Mus musculus Scarb2 (Lysosome membrane protein 2) (entries 1 to 206 of 412)

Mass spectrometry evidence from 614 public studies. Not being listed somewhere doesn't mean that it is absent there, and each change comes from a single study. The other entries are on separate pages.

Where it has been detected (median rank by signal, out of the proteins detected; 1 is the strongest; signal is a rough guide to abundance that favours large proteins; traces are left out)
lymph node fibroblastic reticular cells — #130 of 2800 (1 study)
superior mesenteric artery — #190 of 2400 (1 study)
liver endothelial cells — #280 of 4100 (1 study)
cortical cultures — #340 of 4200 (1 study)
liver-recruited macrophages — #370 of 4600 (1 study)
nucleus pulposus — #370 of 4300 (1 study)
NSC-34 cells — #460 of 6300 (1 study)
cortical cultures (Mus musculus with Human alphaherpesvirus 1) — #370 of 4100 (1 study)
pericytes — #430 of 5000 (1 study)
cultured microglia — #540 of 7000 (1 study)
pulmonary artery smooth muscle cells — #320 of 2200 (1 study)
C2C12 cells — #550 of 6100 (2 studies, 440 to 650)
cortico-hippocampal neurons — #480 of 3800 (1 study)
splenic red pulp macrophages — #630 of 6400 (1 study)
liver sinusoidal endothelial cells — #670 of 6500 (1 study)
primary hepatocytes — #600 of 4900 (2 studies, 280 to 920)
pancreatic cancer cells — #740 of 7100 (1 study)
astrocytes — #720 of 6800 (2 studies, 520 to 920)
alveolar macrophages — #570 of 4000 (1 study)
dorsal root ganglion macrophages — #390 of 1900 (1 study)
gonadal white adipocytes — #810 of 7600 (1 study)
jejunum — #860 of 7600 (2 studies, 700 to 1000)
intestinal crypt (Paneth cell-enriched) — #310 of 1000 (1 study)
cardiac endothelial cells — #500 of 2100 (1 study)
microglia — #840 of 6000 (9 studies, middle half 510 to 880)
GT1-7 cells — #680 of 3700 (1 study)
thoracic aorta — #1000 of 7900 (1 study)
E0771 cells — #890 of 6000 (1 study)
Neuro-2a cells — #840 of 5200 (4 studies, 320 to 1400)
spinal cord stem cell cultures — #820 of 4900 (1 study)
mast cells — #960 of 6600 (1 study)
gonadal white adipose tissue — #390 of 1000 (1 study)
podocytes — #880 of 5500 (2 studies, 220 to 1600)
NCU10K cells — #720 of 3600 (1 study)
intestine — #960 of 6000 (4 studies, 690 to 3000)
C2C12 myotubes — #780 of 3700 (4 studies, 200 to 1100)
mesangial cells — #760 of 3500 (1 study)
hippocampal neurons — #1100 of 7300 (2 studies, 1000 to 1200)
MIN6 cells — #980 of 5600 (2 studies, 930 to 1000)
aortic arch — #560 of 1700 (1 study)
kidney glomerulus — #1300 of 8800 (1 study)
primary neurons — #1300 of 9200 (1 study)
skeletal muscle endothelial cells — #390 of 810 (1 study)
Y1 cells — #820 of 3400 (1 study)
lung endothelial cells — #420 of 900 (1 study)
pancreatic epithelial cells — #1000 of 5400 (1 study)
cardiac outflow tract — #1100 of 6200 (1 study)
3T3-L1 adipocytes — #780 of 3000 (1 study)
neural stem cells — #910 of 4000 (3 studies, 890 to 1400)
heart endothelial cells — #410 of 820 (1 study)
hepatocytes — #920 of 3900 (5 studies, 65 to 2200)
cortical thymic epithelial cells — #810 of 2900 (1 study)
spinal cord macrophages — #1400 of 8400 (1 study)
brain endothelial cells — #940 of 3700 (6 studies, 400 to 1600)
bEnd.3 cells — #1100 of 5300 (2 studies, 1000 to 1300)
lung — #1100 of 5000 (21 studies, middle half 720 to 1600)
intestinal epithelial cells — #1400 of 7300 (1 study)
pancreatic islets — #1200 of 5900 (5 studies, 730 to 2000)
forebrain — #1400 of 7600 (1 study)
intestinal villus — #520 of 1000 (1 study)
suprachiasmatic nucleus — #640 of 1500 (1 study)
right ventricle — #1200 of 4900 (3 studies, 1200 to 2700)
liver — #1200 of 4800 (87 studies, middle half 930 to 1700)
large intestine — #1500 of 7300 (1 study)
mixed forebrain culture — #1000 of 3300 (1 study)
intestinal smooth muscle — #550 of 960 (1 study)
brown adipose tissue — #1200 of 4600 (9 studies, middle half 940 to 1900)
left ventricle — #1200 of 4800 (5 studies, 1000 to 2800)
lung adenocarcinoma cells — #1300 of 5500 (1 study)
granulosa cells — #1000 of 3200 (1 study)
skin fibroblasts — #1300 of 5400 (1 study)
cortical astrocytes — #1100 of 3900 (2 studies, 520 to 1800)
intestinal crypts — #1100 of 3800 (2 studies, 790 to 1500)
cecal submucosal edema — #840 of 2100 (1 study)
cardiomyocytes — #1200 of 3900 (2 studies, 1000 to 1300)
calvarial osteoblasts — #1300 of 4800 (1 study)
preosteoclasts — #1400 of 5600 (1 study)
macrophages — #1400 of 5500 (2 studies, 640 to 2200)
back skin dermis — #830 of 1900 (1 study)
stomach — #1700 of 7700 (3 studies, 1400 to 1700)
colon epithelial cells — #1500 of 5800 (4 studies, 1000 to 2500)
heart infarct border zone — #1000 of 2900 (1 study)
primary myoblasts — #1400 of 5000 (2 studies, 1300 to 1500)
MEF cells — #1400 of 5100 (1 study)
spinal cord neural stem cells — #1400 of 5400 (1 study)
spleen — #1600 of 6600 (11 studies, middle half 1400 to 1800)
cortical neurons — #1400 of 5200 (8 studies, middle half 640 to 2000)
bone marrow-derived macrophages — #1500 of 5600 (10 studies, middle half 1100 to 1600)
colon epithelium (Mus musculus with Citrobacter rodentium) — #1600 of 6300 (1 study)
fibroblasts — #1600 of 6400 (2 studies, 1300 to 1900)
NIH-3T3 cells — #1400 of 4600 (6 studies, 1100 to 2400)
glomerulus — #1500 of 5100 (4 studies, 610 to 2400)
peritoneal macrophages — #1700 of 6800 (1 study)
aorta — #1300 of 4000 (4 studies, 940 to 2400)
tenocytes — #1600 of 6200 (1 study)
kidney (Mus musculus with Mouse kidney parvovirus) — #940 of 2100 (1 study)
tendon — #1200 of 3600 (1 study)
gonadal adipose tissue — #1700 of 6400 (1 study)
brainstem — #1500 of 5000 (2 studies, 1100 to 1800)
dentate gyrus granule cell layer — #1300 of 3700 (1 study)
adipose tissue — #1700 of 6500 (1 study)
CLU177 cells — #1300 of 4100 (1 study)
cultured hippocampal neurons — #1400 of 4400 (1 study)
EpH4 cells — #890 of 1800 (1 study)
Paneth cells — #1400 of 4600 (1 study)
type II pneumocytes — #840 of 1600 (1 study)
Hoxb8-derived neutrophils — #1300 of 3900 (1 study)
skeletal muscle fibers — #910 of 1800 (1 study)
gastric epithelial cells — #1400 of 4400 (1 study)
subcutaneous adipose tissue — #1700 of 6200 (2 studies, 1300 to 2000)
glomeruli — #2100 of 9700 (1 study)
glomerular endothelial cells — #1400 of 4000 (1 study)
ovary — #1800 of 6900 (2 studies, 1400 to 2200)
B16-F10 cells — #1900 of 7400 (1 study)
pancreas — #1900 of 7400 (2 studies, 1700 to 2000)
subcutaneous white adipose tissue — #1700 of 6100 (3 studies, 1500 to 2000)
epididymal white adipose tissue — #1700 of 6200 (3 studies, 1000 to 2000)
Paneth cells (Mus musculus with Salmonella enterica) — #1500 of 4600 (1 study)
ear dermis — #970 of 2000 (1 study)
alveolar type 2 cells — #1300 of 3700 (1 study)
proximal colon — #1700 of 5900 (1 study)
hippocampal slice culture — #930 of 1800 (1 study)
thymus — #2000 of 7800 (3 studies, 2000 to 2100)
cortical GFP-negative cells — #1500 of 4700 (1 study)
dorsal root ganglion — #2000 of 7900 (3 studies, 1400 to 2100)
cerebral microvessels — #1100 of 2300 (1 study)
reprogrammed hepatocytes — #1400 of 3800 (1 study)
small intestine — #1800 of 6000 (2 studies, 1700 to 1900)
heart — #1500 of 4200 (26 studies, middle half 1400 to 1700)
renal proximal tubule cells — #1000 of 2000 (1 study)
reticulocytes — #1200 of 2700 (1 study)
femur — #1800 of 6200 (1 study)
hepatoma cells — #2200 of 8600 (1 study)
lung tumor — #1600 of 5000 (2 studies, 1400 to 1900)
muscle stem cells — #1800 of 5900 (2 studies, 1300 to 2300)
paw skin — #2000 of 6900 (2 studies, 1900 to 2000)
LM3 cells — #1800 of 5800 (1 study)
circle of Willis — #1500 of 4000 (1 study)
BV-2 cells — #2000 of 7100 (2 studies, 1700 to 2400)
Hoxb8 progenitor cells — #1700 of 4800 (1 study)
intestinal organoids — #1600 of 4600 (3 studies, 1200 to 2200)
sciatic nerve — #2000 of 6700 (4 studies, 1200 to 2600)
bone marrow-derived macrophages (Mus musculus with Mycobacterium avium) — #1100 of 2100 (1 study)
visceral adipose tissue — #2000 of 6400 (2 studies, 1300 to 2600)
cortex — #1800 of 5400 (2 studies, 1100 to 2600)
forepaw — #1500 of 3500 (1 study)
Hoxb8-derived macrophages — #1800 of 5100 (2 studies, 1400 to 2200)
tibialis anterior muscle — #1400 of 3000 (1 study)
MutuDC cells — #2000 of 6400 (1 study)
colon — #1500 of 3400 (11 studies, middle half 1400 to 1800)
thalamus — #2400 of 8800 (1 study)
AML12 cells — #1600 of 4100 (3 studies, 1300 to 2200)
head — #2000 of 5800 (1 study)
distal colon — #2000 of 6000 (1 study)
aortic root — #1300 of 2400 (1 study)
γδT17 cells — #2100 of 6100 (1 study)
forearm bone — #2100 of 6400 (1 study)
cerebellum — #2000 of 5700 (8 studies, middle half 1700 to 2300)
lung fibroblasts — #2300 of 7100 (1 study)
triceps brachii muscle — #1200 of 2000 (1 study)
ileum — #2200 of 6100 (1 study)
embryonic fibroblasts — #2200 of 6400 (18 studies, middle half 1100 to 2700)
cecum — #1800 of 4200 (1 study)
corpus callosum — #2000 of 5100 (2 studies, 1400 to 2600)
embryonic cerebral cortex — #2300 of 6200 (2 studies, 1200 to 3300)
pelvis — #2300 of 6100 (1 study)
dentate gyrus — #1800 of 3800 (2 studies, 1600 to 2000)
heart left ventricle — #1900 of 4200 (5 studies, 680 to 2800)
blastocyst — #1900 of 4300 (2 studies, 1400 to 2500)
testis — #2300 of 6200 (6 studies, 1100 to 5300)
skeletal muscle — #1800 of 3700 (10 studies, middle half 1200 to 1900)
bone marrow — #2400 of 6200 (3 studies, 1100 to 3500)
soleus muscle — #2100 of 4800 (5 studies, 980 to 2700)
spinal cord — #2200 of 5300 (2 studies, 1700 to 2700)
embryo head — #2600 of 7400 (1 study)
hypothalamus — #2400 of 6200 (4 studies, 2000 to 3200)
cortical neurons (Mus musculus with West Nile virus) — #2200 of 4800 (1 study)
fetal liver HSPCs — #1900 of 3800 (1 study)
synovial fluid cells — #1800 of 3100 (1 study)
cerebral cortex — #2500 of 6500 (10 studies, middle half 1900 to 3200)
brain — #2400 of 5800 (33 studies, middle half 2100 to 2700)
muscle-tendon junction — #1900 of 3400 (1 study)
KPK cells — #1900 of 3700 (1 study)
immortalized bone marrow-derived macrophages — #2400 of 5600 (2 studies, 1800 to 3000)
lung neutrophils — #2000 of 4000 (2 studies, 2000 to 2100)
skin — #1700 of 2700 (3 studies, 1600 to 1800)
T-cell blasts — #2100 of 4100 (1 study)
hippocampus — #2400 of 5200 (25 studies, middle half 2100 to 2800)
Hepa 1-6 cells — #2900 of 7800 (1 study)
diaphragm — #2600 of 6100 (1 study)
retina — #2500 of 5900 (6 studies, 1300 to 2900)
neural retina — #2600 of 6200 (2 studies, 2500 to 2700)
bone marrow-derived dendritic cells — #1900 of 3200 (1 study)
small cell lung cancer cells — #2500 of 5700 (1 study)
right atrium — #2500 of 5500 (2 studies, 2300 to 2700)
small intestine epithelium — #2300 of 4900 (1 study)
nucleus accumbens — #2500 of 5400 (1 study)
back skin — #2000 of 3600 (1 study)
KP-1 cells — #2100 of 3600 (1 study)
kidney tubules — #2700 of 6100 (2 studies, 2100 to 3200)
kidney — #2600 of 5800 (18 studies, middle half 2400 to 3100)
left atrium — #2500 of 5300 (2 studies, 2400 to 2700)
gastruloids — #2500 of 5000 (1 study)
activated splenocytes — #2600 of 5000 (1 study)
striatum — #3100 of 7200 (4 studies, 2400 to 3700)
calvaria — #2500 of 4600 (1 study)